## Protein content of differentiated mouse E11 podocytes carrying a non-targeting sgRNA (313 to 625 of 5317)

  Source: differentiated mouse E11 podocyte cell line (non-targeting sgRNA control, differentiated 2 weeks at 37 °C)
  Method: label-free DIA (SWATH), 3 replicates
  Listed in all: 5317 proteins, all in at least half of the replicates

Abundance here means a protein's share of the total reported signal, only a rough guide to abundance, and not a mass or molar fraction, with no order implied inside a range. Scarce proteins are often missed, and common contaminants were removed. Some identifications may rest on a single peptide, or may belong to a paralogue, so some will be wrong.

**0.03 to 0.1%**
{"Gene": "Aars1", "Protein id": "Q8BGQ7"}
{"Gene": "Acadl", "Protein id": "P51174"}
{"Gene": "Acat1", "Protein id": "Q8QZT1"}
{"Gene": "Acot7", "Protein id": "Q91V12"}
{"Gene": "Actg2", "Protein id": "P63268"}
{"Gene": "Actr2", "Protein id": "P61161"}
{"Gene": "Adh5/Adh7", "Protein id": "P28474"}
{"Gene": "Ahcy", "Protein id": "P50247"}
{"Gene": "Ak2", "Protein id": "Q9WTP6"}
{"Gene": "Aldh18a1", "Protein id": "Q9Z110"}
{"Gene": "Anp32b", "Protein id": "Q9EST5"}
{"Gene": "Anxa6", "Protein id": "P14824"}
{"Gene": "Ap2s1", "Protein id": "P62743"}
{"Gene": "Arf3/Arf1", "Protein id": "P61205"}
{"Gene": "Armc10", "Protein id": "Q9D0L7"}
{"Gene": "Arpc2", "Protein id": "Q9CVB6"}
{"Gene": "Arpc3", "Protein id": "Q9JM76"}
{"Gene": "Arpc4", "Protein id": "P59999"}
{"Gene": "Atic", "Protein id": "Q9CWJ9"}
{"Gene": "Atp5f1d", "Protein id": "Q9D3D9"}
{"Gene": "Atp5mj", "Protein id": "P56379"}
{"Gene": "Atp5mk", "Protein id": "Q78IK2"}
{"Gene": "Atp5pf", "Protein id": "P97450"}
{"Gene": "Bcap31", "Protein id": "Q61335"}
{"Gene": "C4b", "Protein id": "P01029"}
{"Gene": "Cand1", "Protein id": "Q6ZQ38"}
{"Gene": "Capza1/Capza2", "Protein id": "P47753"}
{"Gene": "Cavin1", "Protein id": "O54724"}
{"Gene": "Cisd1", "Protein id": "Q91WS0"}
{"Gene": "Ckap4", "Protein id": "Q8BMK4"}
{"Gene": "Clgn", "Protein id": "P52194"}
{"Gene": "Cnn3", "Protein id": "Q9DAW9"}
{"Gene": "Col4a2", "Protein id": "P08122"}
{"Gene": "Coro1c", "Protein id": "Q9WUM4"}
{"Gene": "Cox5a", "Protein id": "P12787"}
{"Gene": "Cox6b1", "Protein id": "P56391"}
{"Gene": "Cox7a2", "Protein id": "P48771"}
{"Gene": "Cox7c", "Protein id": "P17665"}
{"Gene": "Cryab", "Protein id": "P23927"}
{"Gene": "Cttn", "Protein id": "Q60598"}
{"Gene": "Cyb5b", "Protein id": "Q9CQX2"}
{"Gene": "Dars1", "Protein id": "Q922B2"}
{"Gene": "Ddost", "Protein id": "O54734"}
{"Gene": "Ddx21", "Protein id": "Q9JIK5"}
{"Gene": "Ddx39b", "Protein id": "Q9Z1N5"}
{"Gene": "Dhx9", "Protein id": "O70133"}
{"Gene": "Dld", "Protein id": "O08749"}
{"Gene": "Dlst", "Protein id": "Q9D2G2"}
{"Gene": "Dpysl2", "Protein id": "O08553"}
{"Gene": "Dstn", "Protein id": "Q9R0P5"}
{"Gene": "Dynll1/Dynll2", "Protein id": "P63168"}
{"Gene": "Eif4a3", "Protein id": "Q91VC3"}
{"Gene": "Epdr1", "Protein id": "Q99M71"}
{"Gene": "Erp29", "Protein id": "P57759"}
{"Gene": "Esyt1", "Protein id": "Q3U7R1"}
{"Gene": "Etfa", "Protein id": "Q99LC5"}
{"Gene": "Etfb", "Protein id": "Q9DCW4"}
{"Gene": "Fbl", "Protein id": "P35550"}
{"Gene": "Fh", "Protein id": "P97807"}
{"Gene": "Fkbp10", "Protein id": "Q61576"}
{"Gene": "Fkbp2", "Protein id": "P45878"}
{"Gene": "Fmr1/Fxr1/Fxr2", "Protein id": "P35922"}
{"Gene": "Ftl1", "Protein id": "P29391"}
{"Gene": "G3bp2/G3bp1", "Protein id": "P97379"}
{"Gene": "Gnb2", "Protein id": "P62880"}
{"Gene": "Gns", "Protein id": "Q8BFR4"}
{"Gene": "Gstm2", "Protein id": "P15626"}
{"Gene": "Gstp1", "Protein id": "P19157"}
{"Gene": "Gvin1", "Protein id": "Q80SU7"}
{"Gene": "Hadh", "Protein id": "Q61425"}
{"Gene": "Hadha", "Protein id": "Q8BMS1"}
{"Gene": "Hint1", "Protein id": "P70349"}
{"Gene": "Hk1", "Protein id": "P17710"}
{"Gene": "Hmox2", "Protein id": "O70252"}
{"Gene": "Hnrnpa0", "Protein id": "Q9CX86"}
{"Gene": "Hnrnpl", "Protein id": "Q8R081"}
{"Gene": "Hnrnpul2", "Protein id": "Q00PI9"}
{"Gene": "Hsd17b10", "Protein id": "O08756"}
{"Gene": "Hyou1", "Protein id": "Q9JKR6"}
{"Gene": "Idh3a", "Protein id": "Q9D6R2"}
{"Gene": "Ifitm2/Ifitm3", "Protein id": "Q99J93"}
{"Gene": "Kars1", "Protein id": "Q99MN1"}
{"Gene": "Khdrbs1", "Protein id": "Q60749"}
{"Gene": "Khsrp", "Protein id": "Q3U0V1"}
{"Gene": "Kpnb1", "Protein id": "P70168"}
{"Gene": "Lamb1", "Protein id": "P02469"}
{"Gene": "Lasp1", "Protein id": "Q61792"}
{"Gene": "Lbr", "Protein id": "Q3U9G9"}
{"Gene": "Lonp1", "Protein id": "Q8CGK3"}
{"Gene": "Macroh2a1", "Protein id": "Q9QZQ8"}
{"Gene": "Mme", "Protein id": "Q61391"}
{"Gene": "Myh11/Myh10/Myh9", "Protein id": "O08638"}
{"Gene": "Myof", "Protein id": "Q69ZN7"}
{"Gene": "Naca", "Protein id": "P70670"}
{"Gene": "Nap1l1", "Protein id": "P28656"}
{"Gene": "Naxe", "Protein id": "Q8K4Z3"}
{"Gene": "Nedd4/Nedd4l", "Protein id": "P46935"}
{"Gene": "Nono", "Protein id": "Q99K48"}
{"Gene": "Pa2g4", "Protein id": "P50580"}
{"Gene": "Pafah1b1", "Protein id": "P63005"}
{"Gene": "Paics", "Protein id": "Q9DCL9"}
{"Gene": "Park7", "Protein id": "Q99LX0"}
{"Gene": "Pcbd1", "Protein id": "P61458"}
{"Gene": "Pcbp1/Pcbp2", "Protein id": "P60335"}
{"Gene": "Pcbp2", "Protein id": "Q61990"}
{"Gene": "Pcbp3/Pcbp4/Pcbp1/…", "Protein id": "P57722"}
{"Gene": "Pebp1", "Protein id": "P70296"}
{"Gene": "Pgrmc1", "Protein id": "O55022"}
{"Gene": "Plec", "Protein id": "Q9QXS1"}
{"Gene": "Por", "Protein id": "P37040"}
{"Gene": "Ppp1ca/Ppp1cb/Ppp1cc", "Protein id": "P62137"}
{"Gene": "Prdx6", "Protein id": "O08709"}
{"Gene": "Prkcsh", "Protein id": "O08795"}
{"Gene": "Prmt1", "Protein id": "Q9JIF0"}
{"Gene": "Prpf19", "Protein id": "Q99KP6"}
{"Gene": "Psma1", "Protein id": "Q9R1P4"}
{"Gene": "Psma4", "Protein id": "Q9R1P0"}
{"Gene": "Psma7", "Protein id": "Q9Z2U0"}
{"Gene": "Ptbp1", "Protein id": "P17225"}
{"Gene": "Purb/Pura", "Protein id": "O35295"}
{"Gene": "Rab18", "Protein id": "P35293"}
{"Gene": "Rab6a/Rab6b", "Protein id": "P35279"}
{"Gene": "Rala/Ralb", "Protein id": "P63321"}
{"Gene": "Rbmx", "Protein id": "Q9WV02"}
{"Gene": "Rbmxl1", "Protein id": "Q91VM5"}
{"Gene": "Rpl21", "Protein id": "O09167"}
{"Gene": "Rpl32", "Protein id": "P62911"}
{"Gene": "Rpl36", "Protein id": "P47964"}
{"Gene": "Rpn1", "Protein id": "Q91YQ5"}
{"Gene": "Rpn2", "Protein id": "Q9DBG6"}
{"Gene": "Rps15", "Protein id": "P62843"}
{"Gene": "Rps17", "Protein id": "P63276"}
{"Gene": "Rps23", "Protein id": "P62267"}
{"Gene": "Rps24", "Protein id": "P62849"}
{"Gene": "Rps27/Rps27l", "Protein id": "Q6ZWU9"}
{"Gene": "Rps29", "Protein id": "P62274"}
{"Gene": "Sar1a/Sar1b", "Protein id": "P36536"}
{"Gene": "Sars1", "Protein id": "P26638"}
{"Gene": "Scp2", "Protein id": "P32020"}
{"Gene": "Sepsecs", "Protein id": "Q6P6M7"}
{"Gene": "Septin11/Septin8", "Protein id": "Q8C1B7"}
{"Gene": "Septin2", "Protein id": "P42208"}
{"Gene": "Septin7/Septin10", "Protein id": "O55131"}
{"Gene": "Serbp1", "Protein id": "Q9CY58"}
{"Gene": "Set", "Protein id": "Q9EQU5"}
{"Gene": "Snd1", "Protein id": "Q78PY7"}
{"Gene": "Snrpb", "Protein id": "P27048"}
{"Gene": "Snrpd1", "Protein id": "P62315"}
{"Gene": "Snrpd2", "Protein id": "P62317"}
{"Gene": "Snrpg", "Protein id": "P62309"}
{"Gene": "Snx3", "Protein id": "O70492"}
{"Gene": "Ssb", "Protein id": "P32067"}
{"Gene": "Ssr1", "Protein id": "Q9CY50"}
{"Gene": "St13", "Protein id": "Q99L47"}
{"Gene": "Stip1", "Protein id": "Q60864"}
{"Gene": "Sumo2", "Protein id": "P61957"}
{"Gene": "Syncrip", "Protein id": "Q7TMK9"}
{"Gene": "Tagln", "Protein id": "P37804"}
{"Gene": "Tardbp", "Protein id": "Q921F2"}
{"Gene": "Timm13", "Protein id": "P62075"}
{"Gene": "Tmed10", "Protein id": "Q9D1D4"}
{"Gene": "Tmed9", "Protein id": "Q99KF1"}
{"Gene": "Tpt1", "Protein id": "P63028"}
{"Gene": "Tspo", "Protein id": "P50637"}
{"Gene": "Tubb6", "Protein id": "Q922F4"}
{"Gene": "Tufm", "Protein id": "Q8BFR5"}
{"Gene": "Txndc12", "Protein id": "Q9CQU0"}
{"Gene": "Txndc5", "Protein id": "Q91W90"}
{"Gene": "Uqcrc1", "Protein id": "Q9CZ13"}
{"Gene": "Usp14", "Protein id": "Q9JMA1"}
{"Gene": "Vapa", "Protein id": "Q9WV55"}
{"Gene": "Vapb/Vapa", "Protein id": "Q9QY76"}
{"Gene": "Vat1", "Protein id": "Q62465"}
{"Gene": "Vps35", "Protein id": "Q9EQH3"}
{"Gene": "Ybx1/Ybx3", "Protein id": "P62960"}
{"Gene": "Ywhab", "Protein id": "Q9CQV8"}
{"Gene": "Ywhaq", "Protein id": "P68254"}

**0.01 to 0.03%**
{"Gene": "Abracl", "Accession": "Q4KML4"}
{"Gene": "Acadm", "Accession": "P45952"}
{"Gene": "Actr3", "Accession": "Q99JY9"}
{"Gene": "Ak1", "Accession": "Q9R0Y5"}
{"Gene": "Akr1b1", "Accession": "P45376"}
{"Gene": "Aldh1a7/Aldh1a1/Aldh2/…", "Accession": "O35945"}
{"Gene": "Alyref", "Accession": "O08583"}
{"Gene": "Anp32a", "Accession": "O35381"}
{"Gene": "Ap1g1", "Accession": "P22892"}
{"Gene": "Ap2b1", "Accession": "Q9DBG3"}
{"Gene": "Arl8a/Arl8b", "Accession": "Q8VEH3"}
{"Gene": "Arpc5", "Accession": "Q9CPW4"}
{"Gene": "Atp2a2", "Accession": "O55143"}
{"Gene": "Atp6v0d1", "Accession": "P51863"}
{"Gene": "Cap1", "Accession": "P40124"}
{"Gene": "Capzb", "Accession": "P47757"}
{"Gene": "Cdc42", "Accession": "P60766"}
{"Gene": "Col4a1", "Accession": "P02463"}
{"Gene": "Coro1b", "Accession": "Q9WUM3"}
{"Gene": "Ctsb", "Accession": "P10605"}
{"Gene": "Cyb5a", "Accession": "P56395"}
{"Gene": "Cyc1", "Accession": "Q9D0M3"}
{"Gene": "Dag1", "Accession": "Q62165"}
{"Gene": "Ddx3x", "Accession": "Q62167"}
{"Gene": "Dnaja2", "Accession": "Q9QYJ0"}
{"Gene": "Dnajc10", "Accession": "Q9DC23"}
{"Gene": "Dync1h1", "Accession": "Q9JHU4"}
{"Gene": "Eif2s1", "Accession": "Q6ZWX6"}
{"Gene": "Eif2s3x", "Accession": "Q9Z0N1"}
{"Gene": "Eif3c", "Accession": "Q8R1B4"}
{"Gene": "Eif3e", "Accession": "P60229"}
{"Gene": "Eif3f", "Accession": "Q9DCH4"}
{"Gene": "Eif4h", "Accession": "Q9WUK2"}
{"Gene": "Ergic1", "Accession": "Q9DC16"}
{"Gene": "Esd", "Accession": "Q9R0P3"}
{"Gene": "Flnc", "Accession": "Q8VHX6"}
{"Gene": "Fth1", "Accession": "P09528"}
{"Gene": "G3bp1", "Accession": "P97855"}
{"Gene": "Gars1", "Accession": "Q9CZD3"}
{"Gene": "Gls", "Accession": "D3Z7P3"}
{"Gene": "Gpi", "Accession": "P06745"}
{"Gene": "Hars1", "Accession": "Q61035"}
{"Gene": "Hdgf", "Accession": "P51859"}
{"Gene": "Hk2/Hk1", "Accession": "O08528"}
{"Gene": "Hm13", "Accession": "Q9D8V0"}
{"Gene": "Hmgcl", "Accession": "P38060"}
{"Gene": "Hnrnpdl", "Accession": "Q9Z130"}
{"Gene": "Hsd17b12", "Accession": "O70503"}
{"Gene": "Hsd17b4", "Accession": "P51660"}
{"Gene": "Hspb1", "Accession": "P14602"}
{"Gene": "Hspg2", "Accession": "Q05793"}
{"Gene": "Iars1", "Accession": "Q8BU30"}
{"Gene": "Idh3b", "Accession": "Q91VA7"}
{"Gene": "Ilf2", "Accession": "Q9CXY6"}
{"Gene": "Immt", "Accession": "Q8CAQ8"}
{"Gene": "Itga3", "Accession": "Q62470"}
{"Gene": "Lman1", "Accession": "Q9D0F3"}
{"Gene": "Lman2", "Accession": "Q9DBH5"}
{"Gene": "Matr3", "Accession": "Q8K310"}
{"Gene": "Mlec", "Accession": "Q6ZQI3"}
{"Gene": "Mrpl12", "Accession": "Q9DB15"}
{"Gene": "Mrpl21", "Accession": "Q9D1N9"}
{"Gene": "Mtarc2", "Accession": "Q922Q1"}
{"Gene": "Mybbp1a", "Accession": "Q7TPV4"}
{"Gene": "Myef2", "Accession": "Q8C854"}
{"Gene": "Myo1c", "Accession": "Q9WTI7"}
{"Gene": "Napa", "Accession": "Q9DB05"}
{"Gene": "Ndufa13", "Accession": "Q9ERS2"}
{"Gene": "Ndufa8", "Accession": "Q9DCJ5"}
{"Gene": "Nes", "Accession": "Q6P5H2"}
{"Gene": "Nnt", "Accession": "Q61941"}
{"Gene": "Nomo1", "Accession": "Q6GQT9"}
{"Gene": "Nop56", "Accession": "Q9D6Z1"}
{"Gene": "Oxct1", "Accession": "Q9D0K2"}
{"Gene": "Pafah1b2", "Accession": "Q61206"}
{"Gene": "Pcsk6", "Accession": "F6XJP7"}
{"Gene": "Pdha1", "Accession": "P35486"}
{"Gene": "Pdia4", "Accession": "P08003"}
{"Gene": "Pdlim5", "Accession": "Q8CI51"}
{"Gene": "Plbd2", "Accession": "Q3TCN2"}
{"Gene": "Ppid", "Accession": "Q9CR16"}
{"Gene": "Ppp1cb", "Accession": "P62141"}
{"Gene": "Ppp2r1a", "Accession": "Q76MZ3"}
{"Gene": "Prep", "Accession": "Q9QUR6"}
{"Gene": "Prps2", "Accession": "Q9CS42"}
{"Gene": "Psat1", "Accession": "Q99K85"}
{"Gene": "Psmb1", "Accession": "O09061"}
{"Gene": "Psmb4", "Accession": "P99026"}
{"Gene": "Psmb6", "Accession": "Q60692"}
{"Gene": "Psmc1", "Accession": "P62192"}
{"Gene": "Psmd11", "Accession": "Q8BG32"}
{"Gene": "Psmd13", "Accession": "Q9WVJ2"}
{"Gene": "Psmd14", "Accession": "O35593"}
{"Gene": "Psph", "Accession": "Q99LS3"}
{"Gene": "Rab2a/Rab2b", "Accession": "P53994"}
{"Gene": "Raly", "Accession": "Q64012"}
{"Gene": "Rhob/Rhoc/Rhoa", "Accession": "P62746"}
{"Gene": "Rnh1", "Accession": "Q91VI7"}
{"Gene": "Rnps1", "Accession": "Q99M28"}
{"Gene": "Rps5", "Accession": "P97461"}
{"Gene": "Rras/Rras2", "Accession": "P10833"}
{"Gene": "Sarnp", "Accession": "Q9D1J3"}
{"Gene": "Sdha", "Accession": "Q8K2B3"}
{"Gene": "Sdhb", "Accession": "Q9CQA3"}
{"Gene": "Sec22b", "Accession": "O08547"}
{"Gene": "Sec61a1/Sec61a2", "Accession": "P61620"}
{"Gene": "Sec61b", "Accession": "Q9CQS8"}
{"Gene": "Serpinb6", "Accession": "Q60854"}
{"Gene": "Sfxn3", "Accession": "Q91V61"}
{"Gene": "Slc25a11", "Accession": "Q9CR62"}
{"Gene": "Slc25a12/Slc25a13", "Accession": "Q8BH59"}
{"Gene": "Slc25a24", "Accession": "Q8BMD8"}
{"Gene": "Slc7a5", "Accession": "Q9Z127"}
{"Gene": "Snrnp70", "Accession": "Q62376"}
{"Gene": "Sptbn1", "Accession": "Q62261"}
{"Gene": "Ssr4", "Accession": "Q62186"}
{"Gene": "Stt3a", "Accession": "P46978"}
{"Gene": "Taldo1", "Accession": "Q93092"}
{"Gene": "Tars3/Tars1", "Accession": "Q8BLY2"}
{"Gene": "Tcerg1", "Accession": "Q8CGF7"}
{"Gene": "Tln1", "Accession": "P26039"}
{"Gene": "Tpp1", "Accession": "O89023"}
{"Gene": "Trim28", "Accession": "Q62318"}
{"Gene": "Tubb2a/Tubb2b", "Accession": "Q7TMM9"}
{"Gene": "Txnl1", "Accession": "Q8CDN6"}
{"Gene": "U2af2", "Accession": "P26369"}
{"Gene": "Ube2v1", "Accession": "Q9CZY3"}
{"Gene": "Ubxn2b", "Accession": "Q0KL01"}
{"Gene": "Uqcrb", "Accession": "Q9D855"}
{"Gene": "Uqcrfs1", "Accession": "Q9CR68"}
{"Gene": "Uqcrq", "Accession": "Q9CQ69"}
{"Gene": "Vcl", "Accession": "Q64727"}
{"Gene": "Vma21", "Accession": "Q78T54"}
{"Gene": "Vps26a", "Accession": "P40336"}
{"Gene": "Vps29", "Accession": "Q9QZ88"}
{"Gene": "Zyx", "Accession": "Q62523"}